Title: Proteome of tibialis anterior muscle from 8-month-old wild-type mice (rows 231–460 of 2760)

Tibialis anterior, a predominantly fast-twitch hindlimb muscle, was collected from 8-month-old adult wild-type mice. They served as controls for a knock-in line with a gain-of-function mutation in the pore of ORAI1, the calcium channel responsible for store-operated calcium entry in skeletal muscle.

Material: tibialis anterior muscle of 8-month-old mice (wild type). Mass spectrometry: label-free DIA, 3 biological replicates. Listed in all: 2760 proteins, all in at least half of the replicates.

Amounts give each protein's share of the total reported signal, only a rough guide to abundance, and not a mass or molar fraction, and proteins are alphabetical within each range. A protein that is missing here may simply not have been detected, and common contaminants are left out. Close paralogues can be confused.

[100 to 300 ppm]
Acadm (Medium-chain specific acyl-CoA dehydrogenase, mitochondrial); Acads (Short-chain specific acyl-CoA dehydrogenase, mitochondrial); Acot13 (Acyl-coenzyme A thioesterase 13); Acp1 (Low molecular weight phosphotyrosine protein phosphatase); Acsl1 (Long-chain-fatty-acid--CoA ligase 1); Acsl6 (Long-chain-fatty-acid--CoA ligase 6); Actbl2 (Beta-actin-like protein 2); Acyp2 (Acylphosphatase-2); Adsl (Adenylosuccinate lyase); Ahcy (Adenosylhomocysteinase); Ahnak (AHNAK nucleoprotein (desmoyokin)); Aifm1 (Apoptosis-inducing factor 1, mitochondrial); Aldh1a7/Aldh1a1 (Aldehyde dehydrogenase, cytosolic 1); Aldh2 (Aldehyde dehydrogenase, mitochondrial); Aldh4a1 (Delta-1-pyrroline-5-carboxylate dehydrogenase, mitochondrial); Aldh6a1 (Methylmalonate-semialdehyde/malonate-semialdehyde dehydrogenase [acylating], mitochondrial); Ampd3/Ampd1 (AMP deaminase 3).
Ank1 (Ankyrin-1); Anxa11 (Annexin A11); Anxa2 (Annexin A2); Apoa1 (Apolipoprotein A-I); Apoo (MICOS complex subunit Mic26); Aqp1 (Aquaporin-1); Arf5 (ADP-ribosylation factor 5); Arl6ip5 (PRA1 family protein 3); Aspn (Asporin); Atp1b1 (Sodium/potassium-transporting ATPase subunit beta-1); Atp1b2 (Sodium/potassium-transporting ATPase subunit beta-2); Atp5me (ATP synthase F(0) complex subunit e, mitochondrial); Bcat2 (Branched-chain-amino-acid aminotransferase, mitochondrial); Bgn (Biglycan); Bsg (Basigin); Cacna1s (Voltage-dependent L-type calcium channel subunit alpha-1S); Cacnb1 (Voltage-dependent L-type calcium channel subunit beta-1).
Cacnb2/Cacnb4/Cacnb1 (Voltage-dependent L-type calcium channel subunit beta-2); Cand2 (Cullin-associated NEDD8-dissociated protein 2); Carnmt1 (Carnosine N-methyltransferase); Casq2 (Calsequestrin-2); Cav1 (Caveolin-1); Cavin1 (Caveolae-associated protein 1); Chchd3 (MICOS complex subunit Mic19); Cisd1 (CDGSH iron-sulfur domain-containing protein 1); Cltc (Clathrin heavy chain 1); Cmbl (Carboxymethylenebutenolidase homolog); Cmya5 (Cardiomyopathy-associated protein 5); Col12a1 (Collagen alpha-1(XII) chain); Col4a2 (Collagen alpha-2(IV) chain); Col6a1 (Collagen alpha-1(VI) chain); Col6a2 (Collagen alpha-2(VI) chain); Col6a3 (Collagen, type VI, alpha 3); Coq10a (Coenzyme Q10A).
Coq8a (Atypical kinase COQ8A, mitochondrial); Coq9 (Ubiquinone biosynthesis protein COQ9, mitochondrial); Cox5b (Cytochrome c oxidase subunit 5B, mitochondrial); Cox7a1 (Cytochrome c oxidase subunit 7A1, mitochondrial); Cpt2 (Carnitine O-palmitoyltransferase 2, mitochondrial); Crat (Carnitine O-acetyltransferase); Ctsd (Cathepsin D); Decr1 (2,4-dienoyl-CoA reductase [(3E)-enoyl-CoA-producing], mitochondrial); Dhrs7c (Dehydrogenase/reductase SDR family member 7C); Dnm1l (Dynamin-1-like protein); Dpt (Dermatopontin); Echs1 (Enoyl-CoA hydratase, mitochondrial); Eef1d (Elongation factor 1-delta); Eef1g (Elongation factor 1-gamma); Ehd2 (EH domain-containing protein 2); Eif5a (Eukaryotic translation initiation factor 5A-1); Elob (Elongin-B).
Esd (S-formylglutathione hydrolase); Etfdh (Electron transfer flavoprotein-ubiquinone oxidoreductase, mitochondrial); Fbn1 (Fibrillin-1); Fbp2 (Fructose-1,6-bisphosphatase isozyme 2); Fhl3 (Four and a half LIM domains protein 3); Fitm1 (Fat storage-inducing transmembrane protein 1); Fkbp1a (Peptidyl-prolyl cis-trans isomerase FKBP1A); Fkbp3 (Peptidyl-prolyl cis-trans isomerase FKBP3); Fth1 (Ferritin heavy chain); Fundc2 (FUN14 domain-containing protein 2); Gatd3 (Glutamine amidotransferase-like class 1 domain-containing protein 3, mitochondrial); Gdi2 (Rab GDP dissociation inhibitor beta); Glo1 (Lactoylglutathione lyase); Gna13 (Guanine nucleotide-binding protein subunit alpha-13); Gpx4 (Phospholipid hydroperoxide glutathione peroxidase GPX4); Grhpr (Glyoxylate reductase/hydroxypyruvate reductase); Gstm2 (Glutathione S-transferase Mu 2).
Gstm5 (Glutathione S-transferase Mu 5); H1-0 (Histone H1.0); H1-2 (Histone H1.2); H1-4 (Histone H1.4); Hint1 (Adenosine 5'-monophosphoramidase HINT1); Hk2 (Hexokinase-2); Hnrnpa2b1 (Heterogeneous nuclear ribonucleoproteins A2/B1); Hnrnpk (Heterogeneous nuclear ribonucleoprotein K); Hpx (Hemopexin); Hsd17b10 (3-hydroxyacyl-CoA dehydrogenase type-2); Hspa5 (Endoplasmic reticulum chaperone BiP); Hspb2 (Heat shock protein beta-2); Hspb6 (Heat shock protein beta-6); Hspe1 (10 kDa heat shock protein, mitochondrial); Hspg2 (Basement membrane-specific heparan sulfate proteoglycan core protein); Ighg2b (Immunoglobulin heavy constant gamma 2B); Ighg2c (Immunoglobulin heavy constant gamma 2C).
Ivd (Isovaleryl-CoA dehydrogenase, mitochondrial); Jph1 (Junctophilin-1); Jph2 (Junctophilin-2); Jsrp1 (Junctional sarcoplasmic reticulum protein 1); Jup (Junction plakoglobin); Klhl40 (Kelch-like protein 40); Lama2 (Laminin subunit alpha-2); Lamb2 (Laminin subunit beta-2); Lamc1 (Laminin subunit gamma-1); Lmcd1 (LIM and cysteine-rich domains protein 1); Lmna (Prelamin-A/C); Lypla1 (Acyl-protein thioesterase 1); Mbp (Myelin basic protein); Me1 (NADP-dependent malic enzyme); Mpc1 (Mitochondrial pyruvate carrier 1); Mpc2 (Mitochondrial pyruvate carrier 2); Mpz (Myelin protein P0).
Mt-Cyb (Cytochrome b); Mtch2 (Mitochondrial carrier homolog 2); Mtnd1 (NADH-ubiquinone oxidoreductase chain 1); Mylk (Myosin light chain kinase, smooth muscle); Mylk2 (Myosin light chain kinase 2, skeletal/cardiac muscle); Naca (Nascent polypeptide-associated complex subunit alpha, muscle-specific form); Ndufa2 (NADH dehydrogenase [ubiquinone] 1 alpha subcomplex subunit 2); Ndufa3 (NADH dehydrogenase [ubiquinone] 1 alpha subcomplex subunit 3); Ndufa5 (NADH dehydrogenase [ubiquinone] 1 alpha subcomplex subunit 5); Ndufa6 (NADH dehydrogenase [ubiquinone] 1 alpha subcomplex subunit 6); Ndufa8 (NADH dehydrogenase [ubiquinone] 1 alpha subcomplex subunit 8); Ndufb11 (NADH dehydrogenase [ubiquinone] 1 beta subcomplex subunit 11, mitochondrial); Ndufb3 (NADH dehydrogenase [ubiquinone] 1 beta subcomplex subunit 3); Ndufb7 (NADH dehydrogenase [ubiquinone] 1 beta subcomplex subunit 7); Ndufb9 (NADH dehydrogenase [ubiquinone] 1 beta subcomplex subunit 9); Ndufc2 (NADH dehydrogenase [ubiquinone] 1 subunit C2); Ndufs4 (NADH dehydrogenase [ubiquinone] iron-sulfur protein 4, mitochondrial).
Ndufs6 (NADH dehydrogenase [ubiquinone] iron-sulfur protein 6, mitochondrial); Ndufv1 (NADH dehydrogenase [ubiquinone] flavoprotein 1, mitochondrial); Nid1 (Nidogen-1); Ogn (Mimecan); Ola1 (Obg-like ATPase 1); Oxct1 (Succinyl-CoA:3-ketoacid coenzyme A transferase 1, mitochondrial); Oxsr1 (Serine/threonine-protein kinase OSR1); Pccb (Propionyl-CoA carboxylase beta chain, mitochondrial); Pdhx (Pyruvate dehydrogenase protein X component, mitochondrial); Pdk2 ([Pyruvate dehydrogenase (acetyl-transferring)] kinase isozyme 2, mitochondrial); Pfn1 (Profilin-1); Pfn2 (Profilin-2); Pgp (Glycerol-3-phosphate phosphatase); Phb1 (Prohibitin 1); Phb2 (Prohibitin-2); Phka1 (Phosphorylase b kinase regulatory subunit alpha, skeletal muscle isoform); Phkb (Phosphorylase b kinase regulatory subunit beta).
Phkg1 (Phosphorylase b kinase gamma catalytic chain, skeletal muscle/heart isoform); Ppia (Peptidyl-prolyl cis-trans isomerase A); Ppp1ca/Ppp1cb/Ppp1cc (Serine/threonine-protein phosphatase PP1-alpha catalytic subunit); Ppp1cb (Serine/threonine-protein phosphatase PP1-beta catalytic subunit); Ppp2cb/Ppp2ca (Serine/threonine-protein phosphatase 2A catalytic subunit beta isoform); Ppp2r1a (Serine/threonine-protein phosphatase 2A 65 kDa regulatory subunit A alpha isoform); Prdx6 (Peroxiredoxin-6); Prelp (Prolargin); Prps1 (Ribose-phosphate pyrophosphokinase 1); Prr33 (Proline-rich protein 33); Prxl2b (Prostamide/prostaglandin F synthase); Psma7 (Proteasome subunit alpha type-7); Psmb2 (Proteasome subunit beta type-2); Pzp (Pregnancy zone protein); Rab10 (Ras-related protein Rab-10); Rac1 (Ras-related C3 botulinum toxin substrate 1); Rack1 (Small ribosomal subunit protein RACK1).
Romo1 (Reactive oxygen species modulator 1); Rpl13 (Large ribosomal subunit protein eL13); Rpl14 (Large ribosomal subunit protein eL14); Rpl22 (Large ribosomal subunit protein eL22); Rpl23 (Large ribosomal subunit protein uL14); Rpl27 (Large ribosomal subunit protein eL27); Rpl4 (Large ribosomal subunit protein uL4); Rpl6 (Large ribosomal subunit protein eL6); Rpl7 (Large ribosomal subunit protein uL30); Rpl7a (Large ribosomal subunit protein eL8); Rps10 (Small ribosomal subunit protein eS10); Rps13 (Small ribosomal subunit protein uS15); Rps14 (Small ribosomal subunit protein uS11); Rps16 (Small ribosomal subunit protein uS9); Rps25 (Small ribosomal subunit protein eS25); Rps28 (Small ribosomal subunit protein eS28); Rps3 (Small ribosomal subunit protein uS3).
Rps4x (Small ribosomal subunit protein eS4); Rps6 (Small ribosomal subunit protein eS6); Rps7 (Small ribosomal subunit protein eS7); Rps8 (Small ribosomal subunit protein eS8); Rps9 (Small ribosomal subunit protein uS4); Rpsa (Small ribosomal subunit protein uS2); Rtn4 (Reticulon-4); Samm50 (Sorting and assembly machinery component 50 homolog); Sar1b (Small COPII coat GTPase SAR1B); Sdha (Succinate dehydrogenase [ubiquinone] flavoprotein subunit, mitochondrial); Sdhc (Succinate dehydrogenase cytochrome b560 subunit, mitochondrial); Sdr39u1 (Epimerase family protein SDR39U1); Serpina1c (Alpha-1-antitrypsin 1-3); Serpina1d (Alpha-1-antitrypsin 1-4); Serpina3k (Serine protease inhibitor A3K); Serpinb6 (Serpin B6); Sgca (Alpha-sarcoglycan).
Sh3bgr (SH3 domain-binding glutamic acid-rich protein); Slc25a20 (Mitochondrial carnitine/acylcarnitine carrier protein); Slc25a5 (ADP/ATP translocase 2); Snta1 (Alpha-1-syntrophin); Spr (Sepiapterin reductase); Stac3 (SH3 and cysteine-rich domain-containing protein 3); Stim1 (Stromal interaction molecule 1); Surf4 (Surfeit locus protein 4); Synm (Synemin); Tecr (Very-long-chain enoyl-CoA reductase); Tigar (Fructose-2,6-bisphosphatase TIGAR); Tmem109 (Voltage-gated monoatomic cation channel TMEM109); Tnnt1/Tnnt3 (Troponin T, slow skeletal muscle); Tpt1 (Translationally-controlled tumor protein); Ttr (Transthyretin); Tuba1a (Tubulin alpha-1A chain); Tubb4b/Tubb5/Tubb2a (Tubulin beta-4B chain).
Txnrd1 (Thioredoxin reductase 1, cytoplasmic); Uba1 (Ubiquitin-like modifier-activating enzyme 1); Ube2l3 (Ubiquitin-conjugating enzyme E2 L3); Ube2v1/Ube2v2 (Ubiquitin-conjugating enzyme E2 variant 1); Uqcrh (Cytochrome b-c1 complex subunit 6, mitochondrial); Vapa (Vesicle-associated membrane protein-associated protein A); Vapb (Vesicle-associated membrane protein-associated protein B); Ybx3 (Y-box-binding protein 3); Ywhaz (14-3-3 protein zeta/delta).